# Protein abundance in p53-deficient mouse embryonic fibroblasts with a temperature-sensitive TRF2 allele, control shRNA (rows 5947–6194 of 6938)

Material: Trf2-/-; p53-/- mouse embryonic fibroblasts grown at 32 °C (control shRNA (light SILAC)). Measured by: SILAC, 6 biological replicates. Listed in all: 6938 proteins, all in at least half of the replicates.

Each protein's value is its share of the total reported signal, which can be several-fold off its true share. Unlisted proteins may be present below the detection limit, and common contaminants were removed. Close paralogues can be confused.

Cnp (2',3'-cyclic-nucleotide 3'-phosphodiesterase): 1.2 ppm, seen in 4 of 6; Dcaf15 (DDB1- and CUL4-associated factor 15): 1.2 ppm, seen in 5 of 6; Dlg5 (Disks large homolog 5): 1.2 ppm, seen in 5 of 6; Cln8 (Protein CLN8): 1.2 ppm, seen in 3 of 6; Osmr (Oncostatin-M-specific receptor subunit beta): 1.2 ppm, seen in 4 of 6; Crcp (DNA-directed RNA polymerase III subunit RPC9): 1.2 ppm, seen in 3 of 6; Fam118a (Protein FAM118A): 1.2 ppm, seen in 4 of 6; Nsmce2 (E3 SUMO-protein ligase NSE2): 1.2 ppm, seen in 4 of 6; Yaf2 (YY1-associated factor 2): 1.2 ppm; Cox19 (Cytochrome c oxidase assembly protein COX19): 1.2 ppm, seen in 3 of 6; Dtl (Denticleless protein homolog): 1.2 ppm, seen in 5 of 6; Rsrp1 (Arginine/serine-rich protein 1): 1.2 ppm, seen in 4 of 6; Pex2 (Peroxisome biogenesis factor 2): 1.2 ppm, seen in 4 of 6; Hint3 (Adenosine 5'-monophosphoramidase HINT3): 1.2 ppm, seen in 4 of 6; Yipf6 (Protein YIPF6): 1.2 ppm; St3gal5 (Lactosylceramide alpha-2,3-sialyltransferase): 1.2 ppm, seen in 5 of 6; Mpnd (MPN domain-containing protein): 1.2 ppm, seen in 4 of 6; Csnk1g3/Csnk1g2 (Casein kinase I isoform gamma-3): 1.2 ppm, seen in 5 of 6; Ankrd54 (Ankyrin repeat domain-containing protein 54): 1.2 ppm; Ndst1 (Bifunctional heparan sulfate N-deacetylase/N-sulfotransferase 1): 1.2 ppm, seen in 4 of 6; Ric8b (Chaperone Ric-8B): 1.2 ppm, seen in 4 of 6; Gdpgp1 (GDP-D-glucose phosphorylase 1): 1.2 ppm, seen in 3 of 6; Tipin (TIMELESS-interacting protein): 1.2 ppm.
Mief1 (Mitochondrial dynamics protein MID51): 1.2 ppm; Gabarap/Gabarapl1 (Gamma-aminobutyric acid receptor-associated protein): 1.2 ppm, seen in 3 of 6; Phykpl (5-phosphohydroxy-L-lysine phospho-lyase): 1.2 ppm; Abhd17b (Alpha/beta hydrolase domain-containing protein 17B): 1.2 ppm, seen in 4 of 6; Cep152 (Centrosomal protein of 152 kDa): 1.2 ppm, seen in 5 of 6; Ptprg (Receptor-type tyrosine-protein phosphatase gamma): 1.2 ppm, seen in 3 of 6; Rnft1 (E3 ubiquitin-protein ligase RNFT1): 1.2 ppm, seen in 5 of 6; Ankrd11 (Ankyrin repeat domain-containing protein 11): 1.2 ppm, seen in 5 of 6; Nfia (Nuclear factor 1 A-type): 1.2 ppm; Znf346 (Zinc finger protein 346): 1.2 ppm; Alg3 (Dol-P-Man:Man(5)GlcNAc(2)-PP-Dol alpha-1,3-mannosyltransferase): 1.2 ppm, seen in 4 of 6; Smim26 (Gene model 561, (NCBI)): 1.2 ppm; Krt19 (Keratin, type I cytoskeletal 19): 1.2 ppm, seen in 3 of 6; Wdr62 (WD repeat-containing protein 62): 1.2 ppm, seen in 5 of 6; Nr2c1 (Nuclear receptor subfamily 2 group C member 1): 1.2 ppm, seen in 5 of 6; Cenpb (Major centromere autoantigen B): 1.2 ppm; Usp32 (Ubiquitin carboxyl-terminal hydrolase 32): 1.2 ppm; Tsen2 (tRNA-splicing endonuclease subunit Sen2): 1.2 ppm, seen in 3 of 6; Cacul1 (CDK2-associated and cullin domain-containing protein 1): 1.2 ppm; Sec22a (Vesicle-trafficking protein SEC22a): 1.2 ppm, seen in 5 of 6; Zfx (Zinc finger X-chromosomal protein): 1.2 ppm, seen in 5 of 6; Wdsub1 (WD repeat, SAM and U-box domain-containing protein 1): 1.2 ppm, seen in 4 of 6; Selenok (Selenoprotein K): 1.2 ppm, seen in 4 of 6.
Rab27b (Ras-related protein Rab-27B): 1.2 ppm; Znf318 (Zinc finger protein 318): 1.2 ppm, seen in 5 of 6; Gpx1 (Glutathione peroxidase 1): 1.2 ppm; Hpdl (4-hydroxyphenylpyruvate dioxygenase-like protein): 1.2 ppm; Tep1 (Telomerase protein component 1): 1.2 ppm, seen in 5 of 6; N4bp2 (NEDD4-binding protein 2-like 2): 1.2 ppm, seen in 4 of 6; Riok3 (Serine/threonine-protein kinase RIO3): 1.2 ppm, seen in 5 of 6; Mmaa (Methylmalonic aciduria type A homolog, mitochondrial): 1.2 ppm, seen in 4 of 6; Gpam (Glycerol-3-phosphate acyltransferase 1, mitochondrial): 1.2 ppm, seen in 3 of 6; Smurf2 (E3 ubiquitin-protein ligase SMURF2): 1.2 ppm; Kat8 (Histone acetyltransferase KAT8): 1.2 ppm, seen in 5 of 6; Tm9sf1 (Transmembrane 9 superfamily member 1): 1.2 ppm; Lpcat4 (Lysophospholipid acyltransferase LPCAT4): 1.2 ppm, seen in 5 of 6; Plekhm1 (Pleckstrin homology domain-containing family M member 1): 1.2 ppm; Kif14 (Kinesin-like protein KIF14): 1.2 ppm; Dhtkd1 (2-oxoadipate dehydrogenase complex component E1): 1.2 ppm, seen in 5 of 6; Otud5 (OTU domain-containing protein 5): 1.2 ppm, seen in 3 of 6; Scyl3 (Protein-associating with the carboxyl-terminal domain of ezrin): 1.2 ppm, seen in 5 of 6; Ercc1 (DNA excision repair protein ERCC-1): 1.1 ppm; Hltf (Helicase-like transcription factor): 1.1 ppm; Ift46 (Intraflagellar transport protein 46 homolog): 1.1 ppm, seen in 4 of 6; Cyth1 (Cytohesin-1): 1.1 ppm, seen in 4 of 6; Usf2 (Upstream stimulatory factor 2): 1.1 ppm, seen in 3 of 6.
Gldc (Glycine dehydrogenase (decarboxylating), mitochondrial): 1.1 ppm, seen in 4 of 6; Tspan14 (Tetraspanin-14): 1.1 ppm, seen in 5 of 6; Avpi1 (Arginine vasopressin-induced protein 1): 1.1 ppm, seen in 3 of 6; Slc25a33 (Solute carrier family 25 member 33): 1.1 ppm; Lrrk1 (Leucine-rich repeat serine/threonine-protein kinase 1): 1.1 ppm; Ppp2r3a (3222402P14Rik protein): 1.1 ppm; Sh3rf1 (E3 ubiquitin-protein ligase SH3RF1): 1.1 ppm, seen in 5 of 6; Brms1l (Breast cancer metastasis-suppressor 1-like protein): 1.1 ppm; Ephb3 (Ephrin type-B receptor 3): 1.1 ppm; Tceal9 (Transcription elongation factor A protein-like 9): 1.1 ppm, seen in 4 of 6; Slc30a5 (Proton-coupled zinc antiporter SLC30A5): 1.1 ppm, seen in 4 of 6; Wdr59 (GATOR2 complex protein WDR59): 1.1 ppm; Rassf8 (Ras association domain-containing protein 8): 1.1 ppm; Supt3 (SPT3, SAGA and STAGA complex component): 1.1 ppm; Slit3 (Slit homolog 3 protein): 1.1 ppm; Btg1 (Protein BTG1): 1.1 ppm, seen in 4 of 6; Ccnl1 (Cyclin-L1): 1.1 ppm, seen in 5 of 6; Rsbn1 (Lysine-specific demethylase 9): 1.1 ppm; Pot1 (Protection of telomeres protein 1): 1.1 ppm, seen in 5 of 6; Abca5 (Cholesterol transporter ABCA5): 1.1 ppm, seen in 3 of 6; Cgref1 (Cell growth regulator with EF hand domain protein 1): 1.1 ppm, seen in 5 of 6; Vhl (von Hippel-Lindau disease tumor suppressor): 1.1 ppm, seen in 4 of 6; Apbb1 (Amyloid beta precursor protein binding family B member 1): 1.1 ppm, seen in 5 of 6.
Atp11b (Phospholipid-transporting ATPase IF): 1.1 ppm; Dph7 (Diphthine methyltransferase): 1.1 ppm, seen in 4 of 6; Ubtd2 (Ubiquitin domain-containing protein 2): 1.1 ppm, seen in 5 of 6; Hddc3 (Guanosine-3',5'-bis(diphosphate) 3'-pyrophosphohydrolase MESH1): 1.1 ppm, seen in 5 of 6; Osbpl5 (Oxysterol-binding protein-related protein 5): 1.1 ppm, seen in 5 of 6; Tbc1d7 (TBC1 domain family member 7): 1.1 ppm, seen in 3 of 6; Cdkn2c (Cyclin-dependent kinase 4 inhibitor C): 1.1 ppm, seen in 4 of 6; Cdc20 (Cell division cycle protein 20 homolog): 1.1 ppm, seen in 5 of 6; Hscb (Iron-sulfur cluster co-chaperone protein HscB): 1.1 ppm, seen in 5 of 6; Zmat3 (Zinc finger matrin-type protein 3): 1.1 ppm; Tti2 (TELO2-interacting protein 2): 1.1 ppm; Abhd5 (1-acylglycerol-3-phosphate O-acyltransferase ABHD5): 1.1 ppm, seen in 4 of 6; Zcchc9 (Zinc finger CCHC domain-containing protein 9): 1.1 ppm, seen in 5 of 6; Mmp2 (72 kDa type IV collagenase): 1.1 ppm, seen in 4 of 6; Chac2 (Putative glutathione-specific gamma-glutamylcyclotransferase 2): 1.1 ppm, seen in 4 of 6; Ppp1r13l (RelA-associated inhibitor): 1.1 ppm, seen in 4 of 6; Mtnd1 (NADH-ubiquinone oxidoreductase chain 1): 1.1 ppm, seen in 3 of 6; Grem1 (Gremlin-1): 1.1 ppm; Dstyk (Dual serine/threonine and tyrosine protein kinase): 1.1 ppm, seen in 5 of 6; Psd3 (PH and SEC7 domain-containing protein 3): 1.1 ppm, seen in 4 of 6; Wwtr1 (WW domain-containing transcription regulator protein 1): 1.1 ppm, seen in 4 of 6; Sdc2 (Syndecan-2): 1.1 ppm, seen in 3 of 6; St3gal2 (CMP-N-acetylneuraminate-beta-galactosamide-alpha-2,3-sialyltransferase 2): 1.1 ppm, seen in 5 of 6.
Gtf3a (Transcription factor IIIA): 1.1 ppm, seen in 5 of 6; Agpat5 (1-acyl-sn-glycerol-3-phosphate acyltransferase epsilon): 1.1 ppm, seen in 5 of 6; Farp2 (FERM, ARHGEF and pleckstrin domain-containing protein 2): 1.1 ppm; Dnttip1 (Deoxynucleotidyltransferase terminal-interacting protein 1): 1.1 ppm; Smpd1 (Sphingomyelin phosphodiesterase): 1.1 ppm, seen in 4 of 6; Trmt44 (Probable tRNA (uracil-O(2)-)-methyltransferase): 1.1 ppm, seen in 5 of 6; Thap12 (52 kDa repressor of the inhibitor of the protein kinase): 1.1 ppm; Tmem50a (Transmembrane protein 50A): 1.1 ppm, seen in 5 of 6; Ddx19b (RNA helicase): 1.1 ppm, seen in 3 of 6; Trpm4 (Transient receptor potential cation channel subfamily M member 4): 1.1 ppm, seen in 4 of 6; Scly (Selenocysteine lyase): 1.1 ppm, seen in 3 of 6; Nsun6 (tRNA (cytosine(72)-C(5))-methyltransferase NSUN6): 1.1 ppm, seen in 5 of 6; Get1 (Guided entry of tail-anchored proteins factor 1): 1.1 ppm, seen in 5 of 6; Ddb2 (DNA damage-binding protein 2): 1.1 ppm, seen in 5 of 6; Ttc17 (Tetratricopeptide repeat protein 17): 1.1 ppm, seen in 5 of 6; Zrsr2 (U2 small nuclear ribonucleoprotein auxiliary factor 35 kDa subunit-related protein 2): 1 ppm; Hps3 (BLOC-2 complex member HPS3): 1 ppm, seen in 4 of 6; Dtx3 (Probable E3 ubiquitin-protein ligase DTX3): 1 ppm, seen in 5 of 6; Tasor (Protein TASOR): 1 ppm; Atg101 (Autophagy-related protein 101): 1 ppm, seen in 5 of 6; Tent2 (Poly(A) RNA polymerase GLD2): 1 ppm; Tbc1d31 (TBC1 domain family member 31): 1 ppm, seen in 4 of 6; Slc38a7 (Sodium-coupled neutral amino acid transporter 7): 1 ppm, seen in 4 of 6.
Tmem67 (Meckelin): 1 ppm; Tnfrsf23 (Tumor necrosis factor receptor superfamily member 23): 1 ppm; Bbs7 (BBSome complex member BBS7): 1 ppm; Nfrkb (Nuclear factor related to kappa-B-binding protein): 1 ppm, seen in 4 of 6; Wdr54 (WD repeat-containing protein 54): 1 ppm, seen in 4 of 6; Zfyve26 (Zinc finger FYVE domain-containing protein 26): 1 ppm; Kat14 (Cysteine-rich protein 2-binding protein): 1 ppm, seen in 4 of 6; Hikeshi (Protein Hikeshi): 1 ppm, seen in 5 of 6; Wnk4 (Serine/threonine-protein kinase WNK4): 1 ppm; Q5EBG8 (Uncharacterized protein C1orf50 homolog): 1 ppm, seen in 3 of 6; Polk (DNA polymerase kappa): 1 ppm, seen in 5 of 6; Tram2 (Translocating chain-associated membrane protein 2): 1 ppm, seen in 3 of 6; Dmwd (Dystrophia myotonica WD repeat-containing protein): 1 ppm; Cep41 (Centrosomal protein of 41 kDa): 1 ppm, seen in 5 of 6; Isoc2a (Isochorismatase domain-containing protein 2A): 1 ppm, seen in 5 of 6; Nthl1 (Endonuclease III-like protein 1): 1 ppm, seen in 5 of 6; Dip2c (Dip2c protein): 1 ppm, seen in 5 of 6; Tpcn1 (Two pore calcium channel protein 1): 1 ppm, seen in 3 of 6; Lifr (Leukemia inhibitory factor receptor): 1 ppm, seen in 3 of 6; Enkd1 (Enkurin domain-containing protein 1): 1 ppm, seen in 5 of 6; Mier1 (Mesoderm induction early response protein 1): 1 ppm, seen in 5 of 6; Scap (Sterol regulatory element-binding protein cleavage-activating protein): 1 ppm; Znf827 (Zinc finger protein 827): 1 ppm, seen in 5 of 6.
Pex6 (Peroxisomal ATPase PEX6): 1 ppm, seen in 4 of 6; Tinf2 (TERF1-interacting nuclear factor 2): 1 ppm, seen in 4 of 6; Lrrc1 (Leucine-rich repeat-containing protein 1): 1 ppm, seen in 4 of 6; Rpgrip1l (Protein fantom): 0.99 ppm, seen in 5 of 6; Mtnd5 (NADH-ubiquinone oxidoreductase chain 5): 0.99 ppm, seen in 4 of 6; Ing3 (Inhibitor of growth protein 3): 0.99 ppm, seen in 4 of 6; Jade1 (Protein Jade-1): 0.99 ppm; Nmnat1 (Nicotinamide/nicotinic acid mononucleotide adenylyltransferase 1): 0.99 ppm; Gmpr (GMP reductase 1): 0.99 ppm, seen in 4 of 6; Gnao1 (Guanine nucleotide-binding protein G(o) subunit alpha): 0.99 ppm, seen in 4 of 6; Bloc1s3 (Biogenesis of lysosome-related organelles complex 1 subunit 3): 0.99 ppm, seen in 4 of 6; Sik2 (Serine/threonine-protein kinase SIK2): 0.99 ppm, seen in 4 of 6; Traf1 (TNF receptor-associated factor 1): 0.98 ppm, seen in 4 of 6; Erich6 (Glutamate-rich protein 6): 0.98 ppm, seen in 3 of 6; Clasrp (CLK4-associating serine/arginine rich protein): 0.98 ppm, seen in 5 of 6; Eya4 (Protein phosphatase EYA4): 0.98 ppm, seen in 3 of 6; R3hcc1l (Coiled-coil domain-containing protein R3HCC1L): 0.98 ppm, seen in 4 of 6; Acbd4 (Acyl-Coenzyme A binding domain containing 4): 0.98 ppm, seen in 4 of 6; Rnf5 (E3 ubiquitin-protein ligase RNF5): 0.98 ppm; Id3 (DNA-binding protein inhibitor ID-3): 0.98 ppm, seen in 4 of 6; Fez1 (Fasciculation and elongation protein zeta-1): 0.97 ppm, seen in 5 of 6; Acad11 (Acyl-CoA dehydrogenase family member 11): 0.97 ppm; Msh3 (DNA mismatch repair protein Msh3): 0.97 ppm.
Camkk2 (Calcium/calmodulin-dependent protein kinase kinase 2): 0.97 ppm, seen in 4 of 6; Tstd2 (Thiosulfate sulfurtransferase/rhodanese-like domain-containing protein 2): 0.97 ppm, seen in 4 of 6; Mef2a/Mef2c (Myocyte-specific enhancer factor 2A): 0.97 ppm; Tnc (Tenascin): 0.96 ppm, seen in 4 of 6; Adgrg6 (Adhesion G-protein coupled receptor G6): 0.96 ppm, seen in 5 of 6; Gpbp1 (Vasculin): 0.96 ppm, seen in 3 of 6; Zfyve9 (Zinc finger FYVE domain-containing protein): 0.96 ppm, seen in 4 of 6; Arhgap11a (Rho GTPase-activating protein 11A): 0.96 ppm, seen in 5 of 6; Nfkbia (NF-kappa-B inhibitor alpha): 0.96 ppm, seen in 3 of 6; Tfcp2 (Alpha-globin transcription factor CP2): 0.96 ppm, seen in 3 of 6; Cbx6 (Chromobox protein homolog 6): 0.96 ppm, seen in 5 of 6; Vps13d (Vacuolar protein sorting 13D): 0.96 ppm, seen in 5 of 6; Mtrfr (Mitochondrial translation release factor in rescue): 0.96 ppm; Alg14 (UDP-N-acetylglucosamine transferase subunit ALG14): 0.96 ppm; Wars2 (Tryptophan--tRNA ligase, mitochondrial): 0.95 ppm, seen in 4 of 6; Rogdi (Protein rogdi homolog): 0.95 ppm, seen in 5 of 6; Uqcc3 (Ubiquinol-cytochrome-c reductase complex assembly factor 3): 0.95 ppm, seen in 4 of 6; Cetn3 (Centrin-3): 0.95 ppm, seen in 4 of 6; Nsmce3 (Non-structural maintenance of chromosomes element 3 homolog): 0.95 ppm, seen in 5 of 6; Hykk (Hydroxylysine kinase): 0.95 ppm, seen in 4 of 6; Apobec3 (DNA dC->dU-editing enzyme APOBEC-3): 0.95 ppm, seen in 3 of 6; Rrm2b (Ribonucleoside-diphosphate reductase subunit M2 B): 0.94 ppm, seen in 5 of 6; Znhit2 (Zinc finger HIT domain-containing protein 2): 0.94 ppm, seen in 5 of 6.
Scd1 (Acyl-CoA desaturase 1): 0.94 ppm, seen in 4 of 6; Mon1b (Vacuolar fusion protein MON1 homolog B): 0.94 ppm, seen in 4 of 6; Map2k7 (Dual specificity mitogen-activated protein kinase kinase 7): 0.94 ppm, seen in 4 of 6; Znf431 (Zinc finger protein 431): 0.94 ppm, seen in 4 of 6; Ark2n (Protein ARK2N): 0.93 ppm; Kank1 (KN motif and ankyrin repeat domains 1): 0.93 ppm, seen in 3 of 6; Tmem192 (Transmembrane protein 192): 0.93 ppm; Rnf187 (E3 ubiquitin-protein ligase RNF187): 0.93 ppm, seen in 4 of 6; Gpn3 (GPN-loop GTPase 3): 0.93 ppm, seen in 3 of 6; Tcf4 (Transcription factor 4): 0.93 ppm; Q91WD4 (UPF0415 protein C7orf25 homolog): 0.92 ppm, seen in 5 of 6; Cbfa2t2 (Protein CBFA2T2): 0.92 ppm, seen in 4 of 6; Diaph2 (Protein diaphanous homolog 2): 0.92 ppm, seen in 5 of 6; Rbm4b (RNA-binding protein 4B): 0.92 ppm; Col16a1 (Collagen alpha-1(XVI) chain): 0.92 ppm, seen in 4 of 6; Daglb (Diacylglycerol lipase-beta): 0.92 ppm; Zfp869 (Zinc finger protein 869): 0.92 ppm, seen in 5 of 6; Rsbn1l (Round spermatid basic protein 1-like): 0.92 ppm, seen in 4 of 6; Wnt5a (Protein Wnt-5a): 0.92 ppm; Ilrun (Protein ILRUN): 0.92 ppm, seen in 4 of 6; Rpap2 (Putative RNA polymerase II subunit B1 CTD phosphatase Rpap2): 0.92 ppm, seen in 5 of 6; Srgap1 (SLIT-ROBO Rho GTPase-activating protein 1): 0.91 ppm, seen in 4 of 6; Pfkfb3 (6-phosphofructo-2-kinase/fructose-2,6-biphosphatase 3): 0.91 ppm, seen in 4 of 6.
Mtnd4 (NADH-ubiquinone oxidoreductase chain 4): 0.91 ppm, seen in 5 of 6; Melk (Maternal embryonic leucine zipper kinase): 0.91 ppm, seen in 4 of 6; Rab5if (GEL complex subunit OPTI): 0.91 ppm, seen in 3 of 6; Rad9a (Cell cycle checkpoint control protein RAD9A): 0.91 ppm, seen in 3 of 6; Kat5 (Histone acetyltransferase KAT5): 0.91 ppm, seen in 4 of 6; Magel2 (MAGE-like protein 2): 0.91 ppm, seen in 4 of 6; Scai (Protein SCAI): 0.9 ppm, seen in 5 of 6; Sharpin (Sharpin): 0.9 ppm, seen in 5 of 6; Lzts2 (Leucine zipper putative tumor suppressor 2): 0.9 ppm, seen in 5 of 6; Uros (Uroporphyrinogen-III synthase): 0.9 ppm, seen in 3 of 6; Cmtr2 (Cap-specific mRNA (nucleoside-2'-O-)-methyltransferase 2): 0.9 ppm; Ino80e (INO80 complex subunit E): 0.9 ppm, seen in 4 of 6; Samd1 (Sterile alpha motif domain-containing protein 1): 0.89 ppm, seen in 5 of 6; Mpv17l2 (Mpv17-like protein 2): 0.89 ppm, seen in 5 of 6; Rin2 (Ras and Rab interactor 2): 0.89 ppm; Cyth2 (Cytohesin-2): 0.89 ppm, seen in 3 of 6; Gmip (GEM-interacting protein): 0.89 ppm, seen in 5 of 6; Slc25a51 (Mitochondrial nicotinamide adenine dinucleotide transporter SLC25A51): 0.89 ppm.